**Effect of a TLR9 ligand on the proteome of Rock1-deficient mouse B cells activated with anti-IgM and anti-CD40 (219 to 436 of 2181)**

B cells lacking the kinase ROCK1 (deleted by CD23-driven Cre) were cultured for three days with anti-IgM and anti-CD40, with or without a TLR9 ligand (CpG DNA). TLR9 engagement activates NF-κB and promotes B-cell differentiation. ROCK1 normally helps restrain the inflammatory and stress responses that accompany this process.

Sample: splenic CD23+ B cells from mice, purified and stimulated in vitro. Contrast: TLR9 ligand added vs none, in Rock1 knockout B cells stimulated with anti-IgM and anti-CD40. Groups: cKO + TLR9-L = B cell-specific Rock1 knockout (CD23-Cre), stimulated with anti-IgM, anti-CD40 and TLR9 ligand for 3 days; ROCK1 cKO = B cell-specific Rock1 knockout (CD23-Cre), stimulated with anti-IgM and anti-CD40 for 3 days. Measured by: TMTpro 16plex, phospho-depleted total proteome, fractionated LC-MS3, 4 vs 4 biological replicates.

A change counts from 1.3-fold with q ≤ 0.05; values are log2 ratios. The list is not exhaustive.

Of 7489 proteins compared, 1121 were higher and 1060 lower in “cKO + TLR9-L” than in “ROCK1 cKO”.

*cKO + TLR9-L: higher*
gene name,protein name,log2 fold change,replicates agreeing
ARHGAP18,ARHGAP18,+1.4,4/4
Bag2,BAG family molecular chaperone regulator 2,+1.4,4/4
Ckb,Creatine kinase B-type,+1.4,4/4
Mctp2,Multiple C2 and transmembrane domain-containing protein 2,+1.4,4/4
Postn,Periostin,+1.4,4/4
Rab3ip,Rab-3A-interacting protein,+1.4,4/4
Idh2,"Isocitrate dehydrogenase [NADP], mitochondrial",+1.4,4/4
Bst2,Bone marrow stromal antigen 2,+1.4,4/4
Fbln1,Fibulin-1,+1.4,4/4
Neu1,Exo-alpha-sialidase,+1.4,4/4
Serpinb6b,NK13,+1.4,4/4
Scimp,SLP adapter and CSK-interacting membrane protein,+1.4,4/4
Pik3c2a,Phosphatidylinositol-4-phosphate 3-kinase,+1.4,4/4
Ddt,D-dopachrome tautomerase,+1.4,4/4
Spata13,Spermatogenesis-associated protein 13,+1.4,4/4
Narf,Nuclear prelamin A recognition factor,+1.4,4/4
Cd69,Early activation antigen CD69,+1.4,4/4
Eps8,SH3 domain-containing protein,+1.4,4/4
Pakap,Paralemmin A kinase anchor protein,+1.3,4/4
P01660,Ig kappa chain V-III region PC 3741/TEPC 111,+1.3,4/4
Notch1,Neurogenic locus notch homolog protein 1,+1.3,4/4
Kdm5b,Lysine-specific demethylase 5B,+1.3,4/4
P01631,Ig kappa chain V-II region 26-10,+1.3,4/4
Neil1,Endonuclease 8-like 1,+1.3,4/4
Mapk8ip3,C-Jun-amino-terminal kinase-interacting protein 3,+1.3,4/4
G0YP42,Anti-human Langerin 2G3 lambda chain,+1.3,4/4
P01661,Ig kappa chain V-III region MOPC 63,+1.3,4/4
Rasgrp2,RAS guanyl-releasing protein 2,+1.3,4/4
Pycr1,"Pyrroline-5-carboxylate reductase 1, mitochondrial",+1.3,4/4
Ptpn22,Tyrosine-protein phosphatase non-receptor type 22,+1.3,4/4
Twsg1,Twisted gastrulation protein homolog 1,+1.3,4/4
Anxa1,Annexin,+1.3,4/4
Irak2,Interleukin-1 receptor-associated kinase-like 2,+1.3,4/4
X5J4C6,IgM heavy chain VDJ region,+1.3,4/4
Epb41l5,Band 4.1-like protein 5,+1.3,4/4
Fth1,Ferritin heavy chain,+1.3,4/4
Bmf,Bcl-2-modifying factor,+1.3,4/4
Tdg,G/T mismatch-specific thymine DNA glycosylase,+1.3,4/4
Msmo1,Methylsterol monooxygenase 1,+1.2,4/4
Hkdc1,Hexokinase HKDC1,+1.2,4/4
Bcl3,B-cell lymphoma 3 protein homolog,+1.2,4/4
Plin2,Perilipin,+1.2,4/4
Pvr,Poliovirus receptor,+1.2,4/4
Prag1,Inactive tyrosine-protein kinase PRAG1,+1.2,4/4
Pim2,Serine/threonine-protein kinase pim-2,+1.2,4/4
Txnip,Thioredoxin-interacting protein,+1.2,4/4
Tubb6,Tubulin beta chain,+1.2,4/4
Pitpnc1,Cytoplasmic phosphatidylinositol transfer protein 1,+1.2,4/4
Bcat1,Branched-chain-amino-acid aminotransferase,+1.2,4/4
Rhoh,"Ras homolog gene family, member H",+1.2,4/4
Wwc2,Protein WWC2,+1.2,4/4
Pitpnm1,Membrane-associated phosphatidylinositol transfer protein 1,+1.2,4/4
Trak2,Uncharacterized protein,+1.2,4/4
Rrad,GTP-binding protein,+1.2,4/4
Clec12a,C-type lectin domain family 12 member A,+1.2,4/4
Pfkl,"ATP-dependent 6-phosphofructokinase, liver type",+1.2,4/4
X5J4Q6,IgM heavy chain VDJ region,+1.2,4/4
Pear1,Platelet endothelial aggregation receptor 1,+1.2,4/4
Pafah1b3,SGNH_hydro domain-containing protein,+1.2,4/4
Castor2,Cytosolic arginine sensor for mTORC1 subunit 2,+1.2,4/4
Smpdl3a,Cyclic GMP-AMP phosphodiesterase SMPDL3A,+1.2,4/4
Pdk1,"[Pyruvate dehydrogenase (acetyl-transferring)] kinase isozyme 1, mitochondrial",+1.2,4/4
Mbnl2,Muscleblind-like protein 2,+1.2,4/4
Cyp4f3,Cytochrome P450 4F3,+1.2,4/4
Slco4a1,Solute carrier organic anion transporter family member 4A1,+1.2,4/4
Flvcr1,Choline/ethanolamine transporter FLVCR1,+1.2,4/4
Acadm,"Medium-chain specific acyl-CoA dehydrogenase, mitochondrial",+1.2,4/4
Aldoart1,Fructose-bisphosphate aldolase,+1.2,4/4
Hk2,Hexokinase-2,+1.2,4/4
Lig4,DNA ligase,+1.2,4/4
Mthfd2,"Bifunctional methylenetetrahydrofolate dehydrogenase/cyclohydrolase, mitochondrial",+1.2,4/4
Glipr1,Glioma pathogenesis-related protein 1,+1.2,4/4
Minpp1,Multiple inositol polyphosphate phosphatase 1,+1.2,4/4
Ifi30,Gamma-interferon-inducible lysosomal thiol reductase,+1.2,4/4
Sbno2,Protein strawberry notch homolog 2,+1.2,4/4
Ctnnd1,Catenin delta-1,+1.1,4/4
1700017B05Rik,Uncharacterized protein,+1.1,4/4
Pgm1,Pgm2 protein,+1.1,4/4
Rab20,"RAB20, member RAS oncogene family",+1.1,4/4
C3,Complement C3,+1.1,4/4
VH186.2-D-J-C,VH186.2-D-J-C mu protein,+1.1,4/4
Igf2r,Insulin-like growth factor 2 receptor,+1.1,4/4
Ksr1,Kinase suppressor of Ras 1,+1.1,4/4
Auh,"Methylglutaconyl-CoA hydratase, mitochondrial",+1.1,4/4
Slc1a4,Neutral amino acid transporter ASCT1,+1.1,4/4
Zfp53,KRAB-containing zinc-finger protein KRAZ1,+1.1,4/4
Prodh,"Proline dehydrogenase 1, mitochondrial",+1.1,4/4
Gimap3,GTPase IMAP family member 3,+1.1,4/4
X5J4N6,IgM heavy chain VDJ region,+1.1,4/4
Mbnl3,Uncharacterized protein,+1.1,4/4
Gas7,Growth arrest-specific protein 7,+1.1,4/4
Gtdc1,Glycosyltransferase-like domain-containing protein 1,+1.1,4/4
Fbxo21,F-box only protein 21,+1.1,4/4
Ric1,Guanine nucleotide exchange factor subunit RIC1,+1.1,4/4
Tgtp2,T-cell-specific guanine nucleotide triphosphate-binding protein 2,+1.1,4/4
Abhd18,Protein ABHD18,+1.1,4/4
Dstn,Destrin,+1.1,4/4
Hacd3,Very-long-chain (3R)-3-hydroxyacyl-CoA dehydratase 3,+1.1,4/4
Dpcd,Protein DPCD,+1.1,4/4
Basp1,Brain acid soluble protein 1,+1.1,4/4
Q920E6,Pterin-mimicking anti-idiotope kappa chain variable region,+1.1,4/4
Trp53inp1,Transformation related protein 53 inducible nuclear protein 1,+1.1,4/4
Aldoa,Fructose-bisphosphate aldolase,+1.1,4/4
Tcp11l2,T-complex protein 11-like protein 2,+1.1,4/4
Nhlrc3,NHL repeat-containing protein 3,+1.1,4/4
Sod1,Superoxide dismutase [Cu-Zn],+1.1,4/4
Stambp,MPN domain-containing protein,+1.1,4/4
B4galt1,Uncharacterized protein,+1.1,4/4
Ptpn12,Tyrosine-protein phosphatase non-receptor type 12,+1.1,4/4

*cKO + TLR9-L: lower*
gene name,protein,log2 fold change,replicates agreeing
Pcna,Proliferating cell nuclear antigen,-1.2,4/4
Ppt1,Palmitoyl-protein hydrolase 1,-1.2,4/4
Tk1,Thymidine kinase,-1.2,4/4
Nqo1,Nqo1 protein,-1.2,4/4
Il4i1,Amine oxidase,-1.1,4/4
Kif20a,Kinesin-like protein KIF20A,-1.1,4/4
Cirbp,Cold-inducible RNA-binding protein,-1.1,4/4
Iqgap3,IQ motif-containing GTPase-activating protein 3,-1.1,4/4
Q2VR03,Anti-lipoteichoic acid heavy chain variable region,-1.1,4/4
Lasp1,LIM and SH3 domain protein 1,-1.1,4/4
Zc3h12a,Endoribonuclease ZC3H12A,-1.1,4/4
Rel,Proto-oncogene c-Rel,-1.1,4/4
Nfkb2,Nuclear factor NF-kappa-B p100 subunit,-1.1,4/4
Trex1,Three-prime repair exonuclease 1,-1.1,4/4
D17H6S56E-5,Envelope protein,-1.1,4/4
Hspbp1,Hsp70-binding protein 1,-1.1,4/4
Adarb1,Double-stranded RNA-specific editase 1,-1.1,4/4
Bcl7c,B-cell CLL/lymphoma 7 protein family member C,-1.1,4/4
Mtnap1,Mitochondrial nucleoid-associated protein 1,-1.1,4/4
Msrb2,"Methionine-R-sulfoxide reductase B2, mitochondrial",-1.1,4/4
Ndufa4,Cytochrome c oxidase subunit NDUFA4,-1.1,4/4
Pkmyt1,Membrane-associated tyrosine- and threonine-specific cdc2-inhibitory kinase,-1.1,4/4
Dnase2a,Deoxyribonuclease II,-1.1,4/4
Abracl,ABRA C-terminal-like protein,-1.1,4/4
Crlf2,Cytokine receptor-like factor 2,-1.1,4/4
Jade2,E3 ubiquitin-protein ligase Jade-2,-1.1,4/4
Ahr,Aryl hydrocarbon receptor,-1.1,4/4
Ndc80,Kinetochore protein NDC80 homolog,-1.1,4/4
Actn1,Alpha-actinin-1,-1.1,4/4
Ska3,SKA complex subunit 3,-1.1,4/4
Tle4,Uncharacterized protein,-1.1,4/4
Elmo2,Engulfment and cell motility protein 2,-1.1,4/4
Bid,BH3-interacting domain death agonist,-1.1,4/4
Pik3cg,"Phosphatidylinositol 4,5-bisphosphate 3-kinase catalytic subunit gamma isoform",-1.1,4/4
Irak1,Interleukin-1 receptor-associated kinase 1,-1.1,4/4
Oxa1l,Uncharacterized protein,-1.0,4/4
Slc23a2,Solute carrier family 23 member 2,-1.0,4/4
Dgkh,Diacylglycerol kinase eta,-1.0,4/4
Zhx2,Uncharacterized protein,-1.0,4/4
Ighd,Immunoglobulin heavy constant delta,-1.0,4/4
Serpinb6a,"Serine (or cysteine) peptidase inhibitor, clade B, member 6a",-1.0,4/4
Oma1,"Metalloendopeptidase OMA1, mitochondrial",-1.0,4/4
Nfatc2,"Nuclear factor of activated T-cells, cytoplasmic 2",-1.0,4/4
Wee1,Wee1-like protein kinase,-1.0,4/4
Lck,Proto-oncogene tyrosine-protein kinase LCK,-1.0,4/4
Tubb2a,Tubulin beta-2A chain,-1.0,4/4
Ube2c,Ubiquitin-conjugating enzyme E2 C,-1.0,4/4
Limd2,LIM domain-containing protein 2,-1.0,4/4
Hmgn3,High mobility group nucleosome-binding domain-containing protein 3,-1.0,4/4
Elk3,ETS domain-containing protein Elk-3,-1.0,4/4
Tmem154,Transmembrane protein 154,-1.0,4/4
TMEM229B,Transmembrane protein 229B,-1.0,4/4
Cd1d1,Antigen-presenting glycoprotein CD1d1,-1.0,4/4
Rnf168,E3 ubiquitin-protein ligase RNF168,-1.0,4/4
Bcl2l1,Apoptosis regulator Bcl-X,-1.0,4/4
Entpd6,Ectonucleoside triphosphate diphosphohydrolase 6,-1.0,4/4
Tpx2,Targeting protein for Xklp2,-1.0,4/4
Plp2,Proteolipid protein 2,-1.0,4/4
Stk39,STE20/SPS1-related proline-alanine-rich protein kinase,-1.0,4/4
Echdc3,"Enoyl-CoA hydratase domain-containing protein 3, mitochondrial",-1.0,4/4
Gng10,Guanine nucleotide-binding protein G(I)/G(S)/G(O) subunit gamma-10,-1.0,4/4
Tmco4,Transmembrane and coiled-coil domain-containing protein 4,-1.0,4/4
Antkmt,Adenine nucleotide translocase lysine N-methyltransferase,-1.0,4/4
Herc4,Probable E3 ubiquitin-protein ligase HERC4,-1.0,4/4
Zfp36l1,mRNA decay activator protein ZFP36L1,-1.0,4/4
Nagk,N-acetyl-D-glucosamine kinase,-1.0,4/4
Fbxo5,F-box only protein 5,-1.0,4/4
Orc6,Origin recognition complex subunit 6,-1.0,4/4
Knstrn,Small kinetochore-associated protein,-1.0,4/4
Cdca2,Cell division cycle-associated protein 2,-1.0,4/4
Tipin,TIMELESS-interacting protein,-1.0,4/4
Nfic,Nuclear factor 1,-1.0,4/4
Phf11b,PHD finger protein 11B,-1.0,4/4
Ces2c,Acylcarnitine hydrolase,-1.0,4/4
Xndc1,"Xndc1-transient receptor potential cation channel, subfamily C, member 2 readthrough",-0.9,4/4
Irak4,Interleukin-1 receptor-associated kinase 4,-0.9,4/4
Rftn1,Raftlin,-0.9,4/4
Rilpl2,RILP-like protein 2,-0.9,4/4
Abcd3,Uncharacterized protein,-0.9,4/4
Foxp4,Forkhead box protein P4,-0.9,4/4
Cbfa2t3,"Core-binding factor, runt domain, alpha subunit 2, translocated to, 3 (Human)",-0.9,4/4
Bpnt2,"Golgi-resident adenosine 3',5'-bisphosphate 3'-phosphatase",-0.9,4/4
Ccdc88a,Girdin,-0.9,4/4
Ticam2,TIR domain-containing adapter molecule 2,-0.9,4/4
Asf1b,Histone chaperone ASF1B,-0.9,4/4
Coro2a,Coronin,-0.9,4/4
Chst3,Sulfotransferase,-0.9,4/4
Golim4,Golgi integral membrane protein 4,-0.9,4/4
Mtch1,Uncharacterized protein,-0.9,4/4
Cryl1,L-gulonate 3-dehydrogenase,-0.9,4/4
Samtor,S-adenosylmethionine sensor upstream of mTORC1,-0.9,4/4
Nrif1,Neurotrophin receptor-interacting factor 1,-0.9,4/4
Kynu,Kynureninase,-0.9,4/4
Cnnm3,Metal transporter CNNM3,-0.9,4/4
Mtmr14,"Phosphatidylinositol-3,5-bisphosphate 3-phosphatase MTMR14",-0.9,4/4
Card11,Caspase recruitment domain-containing protein 11,-0.9,4/4
Casd1,N-acetylneuraminate (7)9-O-acetyltransferase,-0.9,4/4
Pdcd4,Programmed cell death protein 4,-0.9,4/4
Tmem176b,Transmembrane protein 176B,-0.9,4/4
Cbx6,Chromobox protein homolog 6,-0.9,4/4
Nfkb1,Nuclear factor NF-kappa-B p105 subunit,-0.9,4/4
Dnajb9,DnaJ homolog subfamily B member 9,-0.9,4/4
Ttk,Dual specificity protein kinase TTK,-0.9,4/4
Mastl,Serine/threonine-protein kinase greatwall,-0.9,4/4
Kif18b,Kinesin-like protein KIF18B,-0.9,4/4
Ctdnep1,CTD nuclear envelope phosphatase 1,-0.9,4/4
Nemp1,Uncharacterized protein,-0.9,4/4
Pdp1,Ppm2c protein,-0.9,4/4
Baiap2,Brain-specific angiogenesis inhibitor 1-associated protein 2,-0.9,4/4